**ABC-type oligopeptide transporter ABCB9 (Abcb9), Mus musculus**

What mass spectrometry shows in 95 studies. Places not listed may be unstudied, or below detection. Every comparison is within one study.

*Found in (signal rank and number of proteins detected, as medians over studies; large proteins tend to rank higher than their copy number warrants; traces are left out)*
* adipose tissue: no. 270 of 6500 (1 study)
* epididymal white adipose tissue: no. 300 of 6700 (2 studies, 220 to 380)
* subcutaneous adipose tissue: no. 610 of 8700 (1 study)
* visceral adipose tissue: no. 620 of 8700 (1 study)
* sciatic nerve: no. 680 of 7000 (3 studies, 630 to 1200)
* thoracic aorta: no. 800 of 7900 (1 study)
* spleen: no. 830 of 7900 (4 studies, 460 to 1800)
* femur: no. 900 of 6200 (1 study)
* forearm bone: no. 1100 of 6400 (1 study)
* brown adipose tissue: no. 1000 of 4600 (3 studies, 570 to 1400)
* pancreas: no. 1500 of 7900 (1 study)
* cortico-hippocampal neurons: no. 1300 of 3800 (1 study)
* pelvis: no. 1700 of 6100 (1 study)
* ovary: no. 1900 of 7900 (1 study)
* heart: no. 1700 of 5900 (7 studies, 860 to 2500)
* gonadal white adipocytes: no. 2000 of 7600 (1 study)
* pancreatic islets: no. 2300 of 7200 (4 studies, 1400 to 3200)
* oocytes: no. 1900 of 4700 (2 studies, 1800 to 2000)
* stomach: no. 2500 of 7700 (3 studies, 2400 to 4200)
* spinal cord: no. 1700 of 3300 (3 studies, 1200 to 2400)
* calvaria: no. 2000 of 4600 (1 study)
* late 2-cell embryo: no. 2100 of 5200 (2 studies, 2000 to 2200)
* testis: no. 2500 of 7200 (2 studies, 1100 to 3900)
* primary neurons: no. 2800 of 9200 (1 study)
* thalamus: no. 2800 of 8800 (1 study)
* full-grown oocytes: no. 2000 of 4200 (1 study)
* MII oocytes: no. 2300 of 5200 (2 studies, 2100 to 2600)
* late 1-cell embryo: no. 2400 of 5200 (2 studies, 2200 to 2500)
* forebrain excitatory neurons: no. 2200 of 4700 (1 study)
* dorsal root ganglion: no. 2900 of 7900 (3 studies, 930 to 3500)
* mini-oocytes: no. 2800 of 6000 (1 study)
* striatum: no. 3100 of 7200 (4 studies, 2700 to 4200)
* cortex: no. 3100 of 6700 (1 study)
* round spermatids: no. 3200 of 7000 (1 study)
* brain: no. 3000 of 6000 (22 studies, middle half 2600 to 3600)
* mixed forebrain culture: no. 2200 of 3300 (1 study)
* heart left ventricle: no. 2800 of 5000 (1 study)
* ventral tegmental area: no. 2200 of 3200 (1 study)
* hippocampus: no. 3200 of 6700 (7 studies, 2600 to 4500)
* prefrontal cortex: no. 3200 of 6200 (3 studies, 2800 to 4500)
* corpus callosum: no. 3100 of 5100 (2 studies, 2800 to 3300)
* forebrain: no. 3700 of 7600 (1 study)
* cerebral cortex: no. 3600 of 6800 (3 studies, 3300 to 4600)
* brain endothelial cells: no. 3300 of 5500 (1 study)
* cerebellum: no. 3800 of 6800 (2 studies, 3400 to 4200)
* hypothalamus: no. 3900 of 6300 (3 studies, 2600 to 4300)
* gonadal adipose tissue: no. 4100 of 6400 (1 study)
* hippocampal neurons: no. 5300 of 8000 (1 study)

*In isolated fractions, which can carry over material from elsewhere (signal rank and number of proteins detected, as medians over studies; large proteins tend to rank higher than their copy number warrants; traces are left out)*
* brain, myelin: no. 180 of 1000 (1 study)
* brain and spinal cord, myelin: no. 780 of 4400 (1 study)
* brain microvessels, microvascular fragments: no. 1600 of 9100 (1 study)
* brain, membranes: no. 1100 of 4300 (2 studies)
* gonadal white adipocytes, culture medium: no. 1500 of 6900 (1 study)

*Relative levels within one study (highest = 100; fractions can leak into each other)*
* brain 100, kidney 29, liver 27
* paw skin 100, dorsal root ganglion 77, sciatic nerve 61, dorsal spinal cord 24
* tectum 100, striatum 99, frontal cortex 69, septum 52, down to hippocampus 30

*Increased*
* tibial cortical bone of adult male C57BL/6JCrl mice with bone marrow removed | adenine-induced chronic kidney disease vs control diet, both vehicle-treated | 1.9x (n=5)
* kidney of male mice | ischemia-reperfusion injury vs sham, both on control diet | 2.4x (n=3)
* kidney of male mice | ischemia-reperfusion injury vs sham, both on methionine-deprived diet | 3.5x (n=3)
* oocytes isolated from mouse ovaries | postnatal day 5 vs day 2 | 2.3x (n=6)
* pancreas of mice | cerulein-induced acute pancreatitis vs sham | 3.1x (n=6)
* pancreatic islets of female mice | beta-cell Vps41 knockout vs floxed control | 1.5x (n=3)
* back skin of adult mice | imiquimod with vehicle gel vs vehicle gel only | 3x (n=6)
* sorted male germ cells from mouse testis | zygotene vs leptotene spermatocytes | 3x (n=3)
* spleen of C57BL/6J mice | 4 weeks vs 1 week of age | 2.6x (n=10)

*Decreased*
* blastocysts from C57BL/6J female x PWK/PhJ male mice, cultured in vitro from 8-cell embryos vs full-grown oocytes of C57BL/6J female mice | blastocyst vs full-grown oocyte | 2.5x (n=2)
* kidney of C57BL/6J mice | 4 weeks vs 1 week of age | 1.5x (n=10)
* liver of C57BL/6J mice | 4 weeks vs 1 week of age | 1.7x (n=10)
* oocyte-like cells (mini-oocytes) induced in culture from mouse embryonic stem cells vs fully grown oocytes collected from ovaries of mice | 4F mini-oocytes (day 21) vs in vivo fully grown oocytes | 1.8x (n=3)
* oocyte-like cells (mini-oocytes) induced in culture from mouse embryonic stem cells vs fully grown oocytes collected from ovaries of mice | 8F mini-oocytes (day 21) vs in vivo fully grown oocytes | 1.6x (n=3)
* sciatic nerve of 4-week-old male mice | spared nerve injury vs sham surgery, 14 days after | 1.7x (n=6)
* back skin of adult mice | zileuton vs vehicle gel, both with imiquimod | 2.4x (n=6)
* back skin of adult mice | cligosiban vs vehicle gel, both with imiquimod | 2.2x (n=6)
* back skin of adult mice | anti-IL-17RA antibody vs vehicle gel, both with imiquimod | 3.9x (n=6)

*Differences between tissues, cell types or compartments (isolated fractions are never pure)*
* Mus musculus | cerebellum vs frontal cortex | 1.7x lower (n=8)
* Mus musculus | dorsal spinal cord vs dorsal root ganglia | 3.2x lower (n=6)
* Mus musculus | kidney vs brain | 3.5x lower (n=2)
* Mus musculus | liver vs brain | 2.2x lower (n=2)
* Mus musculus | liver vs brain | 3.8x lower (n=2)